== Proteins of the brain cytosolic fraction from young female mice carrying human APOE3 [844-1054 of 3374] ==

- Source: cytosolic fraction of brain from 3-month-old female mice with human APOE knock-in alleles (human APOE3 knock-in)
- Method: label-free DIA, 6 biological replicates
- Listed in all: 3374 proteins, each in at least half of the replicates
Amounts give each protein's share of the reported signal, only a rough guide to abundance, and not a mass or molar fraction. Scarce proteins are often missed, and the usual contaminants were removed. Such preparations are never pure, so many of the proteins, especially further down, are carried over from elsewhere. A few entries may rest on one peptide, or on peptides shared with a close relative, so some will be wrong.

rank	gene	protein_id	protein_name	amount (%)	found_in	known_location
844	Sirt2	Q8VDQ8	NAD-dependent protein deacetylase sirtuin-2	0.016	6/6	nucleus and cytoplasm
845	Mpi	Q924M7	Mannose-6-phosphate isomerase	0.016	6/6	cytoplasm
846	Gnai2	P08752	Guanine nucleotide-binding protein G(i) subunit alpha-2	0.016	6/6	cytoplasm and cytoskeleton
847	Rpl9	P51410	Large ribosomal subunit protein uL6	0.016	6/6	cytoplasm
848	Vcan	Q62059	Versican core protein	0.016	6/6	secreted and extracellular space
849	Lypla1	P97823	Acyl-protein thioesterase 1	0.016	6/6	cytoplasm and cell membrane
850	Kgd4	Q9CQX8	Alpha-ketoglutarate dehydrogenase component 4	0.016	6/6	mitochondrion
851	Psmd2	Q8VDM4	26S proteasome non-ATPase regulatory subunit 2	0.016	6/6	
852	Psmd5	Q8BJY1	26S proteasome non-ATPase regulatory subunit 5	0.016	6/6	
853	Sar1a	P36536	Small COPII coat GTPase SAR1A	0.016	6/6	endoplasmic reticulum and Golgi
854	Ide	Q9JHR7	Insulin-degrading enzyme	0.016	6/6	cytoplasm and cytosol
855	Bles03	Q8VD62	UPF0696 protein C11orf68 homolog	0.016	6/6	
856	Aimp1	P31230	Aminoacyl tRNA synthase complex-interacting multifunctional protein 1	0.016	6/6	nucleus and cytoplasm
857	Scamp5	Q9JKD3	Secretory carrier-associated membrane protein 5	0.016	6/6	cell membrane and Golgi
858	Ftl1	P29391	Ferritin light chain 1	0.016	6/6	cytoplasm and cytoplasmic vesicle
859	Prkcsh	O08795	Glucosidase 2 subunit beta	0.016	6/6	endoplasmic reticulum
860	Paics	Q9DCL9	Bifunctional phosphoribosylaminoimidazole carboxylase/phosphoribosylaminoimidazole succinocarboxamide synthetase	0.016	6/6	
861	Adprs	Q8CG72	ADP-ribosylhydrolase ARH3	0.016	6/6	nucleus and cytoplasm
862	Sord	Q64442	Sorbitol dehydrogenase	0.016	6/6	mitochondrion and cell projection
863	Xpo7	Q9EPK7	Exportin-7	0.016	6/6	cytoplasm and nucleus
864	Iars1	Q8BU30	Isoleucine--tRNA ligase, cytoplasmic	0.016	6/6	cytoplasm and cytosol
865	Cplx2	P84086	Complexin-2	0.016	6/6	cytoplasm and cytosol
866	Rock2	P70336	Rho-associated protein kinase 2	0.016	6/6	cytoplasm and cell membrane
867	Dbnl	Q62418	Drebrin-like protein	0.016	6/6	cytoplasm and cytoskeleton
868	Nmral1	Q8K2T1	NmrA-like family domain-containing protein 1	0.016	6/6	cytoplasm and perinuclear region
869	Irgq	Q8VIM9	Immunity-related GTPase family Q protein	0.016	6/6	lysosome and cytoplasmic vesicle
870	Hdgfl3	Q9JMG7	Hepatoma-derived growth factor-related protein 3	0.016	6/6	nucleus
871	Psmb3	Q9R1P1	Proteasome subunit beta type-3	0.016	6/6	cytoplasm and nucleus
872	Slc25a4	P48962	ADP/ATP translocase 1	0.015	6/6	mitochondrion and membrane
873	Cul5	Q9D5V5	Cullin-5	0.015	6/6	nucleus
874	Nrcam	Q810U4	Neuronal cell adhesion molecule	0.015	6/6	cell membrane and cell projection
875	Mapre2	Q8R001	Microtubule-associated protein RP/EB family member 2	0.015	6/6	cytoplasm and cytoskeleton
876	S100a1	P56565	Protein S100-A1	0.015	6/6	cytoplasm and sarcoplasmic reticulum
877	Psmd1	Q3TXS7	26S proteasome non-ATPase regulatory subunit 1	0.015	6/6	
878	Adsl	P54822	Adenylosuccinate lyase	0.015	6/6	
879	Ppp2r5c	Q60996	Serine/threonine-protein phosphatase 2A 56 kDa regulatory subunit gamma isoform	0.015	6/6	nucleus and chromosome
880	Cbr3	Q8K354	Carbonyl reductase [NADPH] 3	0.015	6/6	cytoplasm
881	Stk32c	Q8QZV4	Serine/threonine-protein kinase 32C	0.015	6/6	
882	Trappc3	O55013	Trafficking protein particle complex subunit 3	0.015	6/6	Golgi and endoplasmic reticulum
883	Gpm6b	P35803	Neuronal membrane glycoprotein M6-b	0.015	6/6	membrane and cell membrane
884	Nbea	Q9EPN1	Neurobeachin	0.015	6/6	membrane and endomembrane system
885	Naca	P70670	Nascent polypeptide-associated complex subunit alpha, muscle-specific form	0.015	6/6	cytoplasm and nucleus
886	Hadhb	Q99JY0	Trifunctional enzyme subunit beta, mitochondrial	0.015	6/6	mitochondrion and endoplasmic reticulum
887	Nans	Q99J77	N-acetylneuraminate-9-phosphate synthase	0.015	6/6	cytoplasm
888	Psmd12	Q9D8W5	26S proteasome non-ATPase regulatory subunit 12	0.015	6/6	
889	Pfdn2	O70591	Prefoldin subunit 2	0.015	6/6	nucleus and cytoplasm
890	Wdr44	Q6NVE8	WD repeat-containing protein 44	0.015	6/6	cytoplasm and cytosol
891	Prune1	Q8BIW1	Exopolyphosphatase PRUNE1	0.015	6/6	cytoplasm and nucleus
892	Plpbp	Q9Z2Y8	Pyridoxal phosphate homeostasis protein	0.015	6/6	
893	Eif3c	Q8R1B4	Eukaryotic translation initiation factor 3 subunit C	0.015	6/6	cytoplasm
894	Tmem33	Q9CR67	Transmembrane protein 33	0.015	6/6	endoplasmic reticulum and melanosome
895	Adprh	P54923	ADP-ribosylhydrolase ARH1	0.015	6/6	
896	Capn2	O08529	Calpain-2 catalytic subunit	0.015	6/6	cytoplasm and cell membrane
897	Fbxo2	Q80UW2	F-box only protein 2	0.015	6/6	cytoplasm and microsome membrane
898	Atp2b1	G5E829	Plasma membrane calcium-transporting ATPase 1	0.015	6/6	cell membrane and basolateral cell membrane
899	Psmd8	Q9CX56	26S proteasome non-ATPase regulatory subunit 8	0.015	6/6	
900	Pak6	Q3ULB5	Serine/threonine-protein kinase PAK 6	0.015	6/6	cytoplasm and nucleus
901	Camk2b	P28652	Calcium/calmodulin-dependent protein kinase type II subunit beta	0.015	6/6	cytoplasm and cytoskeleton
902	Cops7a	Q9CZ04	COP9 signalosome complex subunit 7a	0.015	6/6	cytoplasm and nucleus
903	Dync1li2	Q6PDL0	Cytoplasmic dynein 1 light intermediate chain 2	0.015	6/6	cytoplasm and cytoskeleton
904	Hgs	Q99LI8	Hepatocyte growth factor-regulated tyrosine kinase substrate	0.015	6/6	cytoplasm and early endosome membrane
905	Gnpda1	O88958	Glucosamine-6-phosphate deaminase 1	0.015	6/6	cytoplasm
906	Setd7	Q8VHL1	Histone-lysine N-methyltransferase SETD7	0.015	6/6	nucleus and chromosome
907	Necab2	Q91ZP9	N-terminal EF-hand calcium-binding protein 2	0.015	6/6	cytoplasm and cell projection
908	Rap1gap	A2ALS5	Rap1 GTPase-activating protein 1	0.015	6/6	Golgi
909	Sncg	Q9Z0F7	Gamma-synuclein	0.015	6/6	cytoplasm and perinuclear region
910	Appl1	Q8K3H0	DCC-interacting protein 13-alpha	0.015	6/6	early endosome membrane and nucleus
911	Sult4a1	P63046	Sulfotransferase 4A1	0.015	6/6	cytoplasm
912	Ivd	Q9JHI5	Isovaleryl-CoA dehydrogenase, mitochondrial	0.015	6/6	mitochondrion
913	Dcps	Q9DAR7	m7GpppX diphosphatase	0.014	6/6	cytoplasm and nucleus
914	Ap3d1	O54774	AP-3 complex subunit delta-1	0.014	6/6	cytoplasm and Golgi
915	Rbbp9	O88851	Serine hydrolase RBBP9	0.014	6/6	
916	Picalm	Q7M6Y3	Phosphatidylinositol-binding clathrin assembly protein	0.014	6/6	cell membrane and membrane
917	Apoe	P08226	Apolipoprotein E	0.014	6/6	secreted and extracellular space
918	Nipsnap1	O55125	Protein NipSnap homolog 1	0.014	6/6	mitochondrion
919	Plcxd3	Q8BLJ3	PI-PLC X domain-containing protein 3	0.014	6/6	cytoplasm
920	Grk2	Q99MK8	Beta-adrenergic receptor kinase 1	0.014	6/6	cytoplasm and cell membrane
921	Sgta	Q8BJU0	Small glutamine-rich tetratricopeptide repeat-containing protein alpha	0.014	6/6	cytoplasm and nucleus
922	Farsb	Q9WUA2	Phenylalanine--tRNA ligase beta subunit	0.014	6/6	cytoplasm
923	Acot13	Q9CQR4	Acyl-coenzyme A thioesterase 13	0.014	6/6	cytoplasm and cytosol
924	Ppm1h	Q3UYC0	Protein phosphatase 1H	0.014	6/6	nucleus and cytoplasm
925	Smap2	Q7TN29	Stromal membrane-associated protein 2	0.014	6/6	cytoplasm
926	Dmtn	Q9WV69	Dematin	0.014	6/6	cytoplasm and cytosol
927	Rph3a	P47708	Rabphilin-3A	0.014	6/6	cytoplasmic vesicle and secretory vesicle
928	Grb2	Q60631	Growth factor receptor-bound protein 2	0.014	6/6	nucleus and cytoplasm
929	Alad	P10518	Delta-aminolevulinic acid dehydratase	0.014	6/6	cytoplasm and cytosol
930	Rplp0	P14869	Large ribosomal subunit protein uL10	0.014	6/6	nucleus and cytoplasm
931	Hnrnpf	Q9Z2X1	Heterogeneous nuclear ribonucleoprotein F	0.014	6/6	nucleus and nucleoplasm
932	Pcyt2	Q922E4	Ethanolamine-phosphate cytidylyltransferase	0.014	6/6	
933	Plppr4	Q7TME0	Phospholipid phosphatase-related protein type 4	0.014	6/6	postsynaptic density membrane
934	Sv2b	Q8BG39	Synaptic vesicle glycoprotein 2B	0.014	6/6	cytoplasmic vesicle and secretory vesicle
935	Atcay	Q8BHE3	Caytaxin	0.014	6/6	cell projection and axon
936	Rpl18a	P62717	Large ribosomal subunit protein eL20	0.014	6/6	cytoplasm
937	Celf2	Q9Z0H4	CUGBP Elav-like family member 2	0.014	6/6	nucleus and cytoplasm
938	Srsf2	Q62093	Serine/arginine-rich splicing factor 2	0.014	6/6	nucleus and nucleoplasm
939	Gnaq	P21279	Guanine nucleotide-binding protein G(q) subunit alpha	0.014	6/6	cell membrane and Golgi
940	Nudc	O35685	Nuclear migration protein nudC	0.014	6/6	cytoplasm and cytoskeleton
941	Kars1	Q99MN1	Lysine--tRNA ligase	0.014	6/6	cytoplasm and cytosol
942	Canx	P35564	Calnexin	0.014	6/6	endoplasmic reticulum and mitochondrion
943	Eif3b	Q8JZQ9	Eukaryotic translation initiation factor 3 subunit B	0.014	6/6	cytoplasm and stress granule
944	Isoc1	Q91V64	Isochorismatase domain-containing protein 1	0.014	6/6	
945	Gaa	P70699	Lysosomal alpha-glucosidase	0.014	6/6	lysosome
946	Apeh	Q8R146	Acylamino-acid-releasing enzyme	0.014	6/6	cytoplasm
947	Tpd52l2	Q9CYZ2	Tumor protein D54	0.014	6/6	
948	Ak4	Q9WUR9	Adenylate kinase 4, mitochondrial	0.014	6/6	mitochondrion
949	Mars1	Q68FL6	Methionine--tRNA ligase, cytoplasmic	0.014	6/6	cytoplasm and cytosol
950	Rpl15	Q9CZM2	Large ribosomal subunit protein eL15	0.014	6/6	cytoplasm
951	Q91V76	Q91V76	Ester hydrolase C11orf54 homolog	0.014	6/6	nucleus and cytoplasm
952	Hpcal1	P62748	Hippocalcin-like protein 1	0.014	6/6	membrane
953	Ap1g1	P22892	AP-1 complex subunit gamma-1	0.014	6/6	Golgi and cytoplasmic vesicle
954	Pak2	Q8CIN4	Serine/threonine-protein kinase PAK 2	0.014	6/6	cytoplasm and nucleus
955	Por	P37040	NADPH--cytochrome P450 reductase	0.014	6/6	endoplasmic reticulum
956	Gclc	P97494	Glutamate--cysteine ligase catalytic subunit	0.014	6/6	
957	Abi2	P62484	Abl interactor 2	0.014	6/6	cell projection and lamellipodium
958	Cyria	Q8BHZ0	CYFIP-related Rac1 interactor A	0.014	6/6	membrane
959	Gmpr	Q9DCZ1	GMP reductase 1	0.014	6/6	
960	Atp8a1	P70704	Phospholipid-transporting ATPase IA	0.013	6/6	cytoplasmic vesicle and secretory vesicle
961	Gclm	O09172	Glutamate--cysteine ligase regulatory subunit	0.013	6/6	
962	Twf2	Q9Z0P5	Twinfilin-2	0.013	6/6	cytoplasm and cytoskeleton
963	Ube2v1	Q9CZY3	Ubiquitin-conjugating enzyme E2 variant 1	0.013	6/6	nucleus
964	Trim2	Q9ESN6	Tripartite motif-containing protein 2	0.013	6/6	cytoplasm
965	Wdr37	Q8CBE3	WD repeat-containing protein 37	0.013	6/6	cytoplasm and nucleus
966	Sh3bgrl	Q9JJU8	Adapter Sh3bgrl	0.013	6/6	cytoplasm and cytosol
967	Kif1a	P33173	Kinesin-like protein KIF1A	0.013	6/6	cytoplasm and cytoskeleton
968	Arl8a	Q8VEH3	ADP-ribosylation factor-like protein 8A	0.013	6/6	late endosome membrane and lysosome
969	Elob	P62869	Elongin-B	0.013	6/6	nucleus
970	Slc6a1	P31648	Sodium- and chloride-dependent GABA transporter 1	0.013	6/6	cell membrane and presynapse
971	Gbe1	Q9D6Y9	1,4-alpha-glucan-branching enzyme	0.013	6/6	
972	Pdcd5	P56812	Programmed cell death protein 5	0.013	6/6	
973	Snx3	O70492	Sorting nexin-3	0.013	6/6	early endosome and cytoplasmic vesicle
974	Gpx1	P11352	Glutathione peroxidase 1	0.013	6/6	cytoplasm and mitochondrion
975	Uso1	Q9Z1Z0	General vesicular transport factor p115	0.013	6/6	cytoplasm and cytosol
976	Cdv3	Q4VAA2	Protein CDV3	0.013	6/6	cytoplasm
977	Pa2g4	P50580	Proliferation-associated protein 2G4	0.013	6/6	cytoplasm and nucleus
978	Psme3	P61290	Proteasome activator complex subunit 3	0.013	6/6	nucleus and cytoplasm
979	Abhd14b	Q8VCR7	Putative protein-lysine deacylase ABHD14B	0.013	6/6	cytoplasm and nucleus
980	Fhl1	P97447	Four and a half LIM domains protein 1	0.013	6/6	cytoplasm and nucleus
981	Rps21	Q9CQR2	Small ribosomal subunit protein eS21	0.013	6/6	cytoplasm and cytosol
982	Bag6	Q9Z1R2	Large proline-rich protein BAG6	0.013	6/6	cytoplasm and cytosol
983	Vps16	Q920Q4	Vacuolar protein sorting-associated protein 16 homolog	0.013	3/6	late endosome membrane and lysosome
984	Hsd17b12	O70503	Very-long-chain 3-oxoacyl-CoA reductase	0.013	6/6	endoplasmic reticulum
985	Actn4	P57780	Alpha-actinin-4	0.013	6/6	nucleus and cytoplasm
986	Lgals1	P16045	Galectin-1	0.013	6/6	secreted and extracellular space
987	Slc3a2	P10852	Amino acid transporter heavy chain SLC3A2	0.013	6/6	apical cell membrane and cell membrane
988	Adissp	Q9D1K7	Adipose-secreted signaling protein	0.013	6/6	secreted
989	Dtd1	Q9DD18	D-aminoacyl-tRNA deacylase 1	0.013	6/6	nucleus and cytoplasm
990	Anxa3	O35639	Annexin A3	0.013	6/6	
991	Nebl	Q9DC07	LIM zinc-binding domain-containing Nebulette	0.013	6/6	cytoplasm
992	Ube2d3	P61079	Ubiquitin-conjugating enzyme E2 D3	0.013	3/6	cell membrane and endosome membrane
993	Gpm6a	P35802	Neuronal membrane glycoprotein M6-a	0.013	6/6	cell membrane and cell projection
994	Rars1	Q9D0I9	Arginine--tRNA ligase, cytoplasmic	0.013	6/6	cytoplasm and cytosol
995	Guk1	Q64520	Guanylate kinase	0.013	6/6	photoreceptor inner segment and cytoplasm
996	Arfgap1	Q9EPJ9	ADP-ribosylation factor GTPase-activating protein 1	0.013	6/6	cytoplasm and Golgi
997	Ptgds	O09114	Prostaglandin-H2 D-isomerase	0.013	6/6	rough endoplasmic reticulum and nucleus
998	Ddx17	Q501J6	Probable ATP-dependent RNA helicase DDX17	0.013	6/6	nucleus and nucleolus
999	Rps12	P63323	Small ribosomal subunit protein eS12	0.013	6/6	nucleus and nucleolus
1000	Rps23	P62267	Small ribosomal subunit protein uS12	0.013	6/6	cytoplasm and cytosol
1001	Pklr	P53657	Pyruvate kinase PKLR	0.013	6/6	
1002	Psmd13	Q9WVJ2	26S proteasome non-ATPase regulatory subunit 13	0.013	6/6	
1003	Pcbd1	P61458	Pterin-4-alpha-carbinolamine dehydratase	0.013	6/6	cytoplasm and nucleus
1004	Hnrnpdl	Q9Z130	Heterogeneous nuclear ribonucleoprotein D-like	0.013	6/6	nucleus and cytoplasm
1005	Mtap	Q9CQ65	S-methyl-5'-thioadenosine phosphorylase	0.013	6/6	cytoplasm and nucleus
1006	Wasf1	Q8R5H6	Actin-binding protein WASF1	0.013	6/6	cytoplasm and cytoskeleton
1007	Ncald	Q91X97	Neurocalcin-delta	0.013	6/6	
1008	Gad2	P48320	Glutamate decarboxylase 2	0.013	6/6	cytoplasm and cytosol
1009	Dync1i2	O88487	Cytoplasmic dynein 1 intermediate chain 2	0.013	6/6	cytoplasm and cytoskeleton
1010	Hint2	Q9D0S9	Adenosine 5'-monophosphoramidase HINT2	0.013	6/6	mitochondrion
1011	Sec23a	Q01405	Protein transport protein Sec23A	0.013	6/6	cytoplasmic vesicle and copii-coated vesicle membrane
1012	Ubfd1	Q78JW9	Ubiquitin domain-containing protein UBFD1	0.013	6/6	
1013	Pin1	Q9QUR7	Peptidyl-prolyl cis-trans isomerase NIMA-interacting 1	0.013	6/6	nucleus and cytoplasm
1014	Rab1b	Q9D1G1	Ras-related protein Rab-1B	0.013	6/6	cytoplasm and membrane
1015	Nagk	Q9QZ08	N-acetyl-D-glucosamine kinase	0.013	6/6	
1016	Cltb	Q6IRU5	Clathrin light chain B	0.013	6/6	cytoplasmic vesicle membrane and membrane
1017	Cul4a	Q3TCH7	Cullin-4A	0.013	6/6	
1018	Dpp3	Q99KK7	Dipeptidyl peptidase 3	0.013	6/6	cytoplasm and cytosol
1019	Psmd4	O35226	26S proteasome non-ATPase regulatory subunit 4	0.013	6/6	
1020	Rabepk	Q8VCH5	Rab9 effector protein with kelch motifs	0.013	6/6	cytoplasm and endosome membrane
1021	Usp9x	P70398	Ubiquitin carboxyl-terminal hydrolase 9X	0.013	6/6	cytoplasm and cytosol
1022	Vcl	Q64727	Vinculin	0.012	6/6	cell membrane and cell junction
1023	Ddx1	Q91VR5	ATP-dependent RNA helicase DDX1	0.012	6/6	nucleus and cytoplasm
1024	Hpcal4	Q8BGZ1	Hippocalcin-like protein 4	0.012	6/6	
1025	Acy1	Q99JW2	Aminoacylase-1	0.012	6/6	cytoplasm
1026	Septin11	Q8C1B7	Septin-11	0.012	6/6	cytoplasm and cytoskeleton
1027	Gstm7	Q80W21	Glutathione S-transferase Mu 7	0.012	6/6	cytoplasm
1028	Cryz	P47199	Quinone oxidoreductase	0.012	6/6	cytoplasm
1029	Tiprl	Q8BH58	TIP41-like protein	0.012	6/6	cytoplasm
1030	Afdn	Q9QZQ1	Afadin	0.012	3/6	cell junction and adherens junction
1031	Wdr7	Q920I9	WD repeat-containing protein 7	0.012	6/6	
1032	Vapb	Q9QY76	Vesicle-associated membrane protein-associated protein B	0.012	6/6	endoplasmic reticulum
1033	Pepd	Q11136	Xaa-Pro dipeptidase	0.012	6/6	
1034	Arpp19	P56212	cAMP-regulated phosphoprotein 19	0.012	6/6	cytoplasm
1035	Pgm3	Q9CYR6	Phosphoacetylglucosamine mutase	0.012	6/6	
1036	Rps24	P62849	Small ribosomal subunit protein eS24	0.012	6/6	cytoplasm and nucleus
1037	Ptgr2	Q8VDQ1	Prostaglandin reductase 2	0.012	6/6	cytoplasm
1038	Jpt1	P97825	Jupiter microtubule associated homolog 1	0.012	6/6	nucleus and cytoplasm
1039	Hnrnpm	Q9D0E1	Heterogeneous nuclear ribonucleoprotein M	0.012	6/6	nucleus
1040	Eif2s2	Q99L45	Eukaryotic translation initiation factor 2 subunit 2	0.012	6/6	cytoplasm and cytosol
1041	Lars1	Q8BMJ2	Leucine--tRNA ligase, cytoplasmic	0.012	6/6	cytoplasm
1042	Vwa5a	Q99KC8	von Willebrand factor A domain-containing protein 5A	0.012	6/6	
1043	Mthfd1l	Q3V3R1	Monofunctional C1-tetrahydrofolate synthase, mitochondrial	0.012	6/6	mitochondrion
1044	Madd	Q80U28	MAP kinase-activating death domain protein	0.012	6/6	cell membrane and cytoplasm
1045	Snrpd3	P62320	Small nuclear ribonucleoprotein Sm D3	0.012	6/6	cytoplasm and cytosol
1046	Fgf12	P61329	Fibroblast growth factor 12	0.012	6/6	nucleus
1047	Syt12	Q920N7	Synaptotagmin-12	0.012	6/6	cytoplasmic vesicle and secretory vesicle
1048	Lin7a	Q8JZS0	Protein lin-7 homolog A	0.012	6/6	cell membrane and basolateral cell membrane
1049	Pdhx	Q8BKZ9	Pyruvate dehydrogenase protein X component, mitochondrial	0.012	6/6	mitochondrion
1050	Csde1	Q91W50	Cold shock domain-containing protein E1	0.012	6/6	cytoplasm and stress granule
1051	Pcca	Q91ZA3	Propionyl-CoA carboxylase alpha chain, mitochondrial	0.012	6/6	mitochondrion
1052	Cops5	O35864	COP9 signalosome complex subunit 5	0.012	6/6	cytoplasm and cytosol
1053	Tnpo2	Q99LG2	Transportin-2	0.012	6/6	cytoplasm and nucleus
1054	Actn1	Q7TPR4	Alpha-actinin-1	0.012	6/6	cytoplasm and cytoskeleton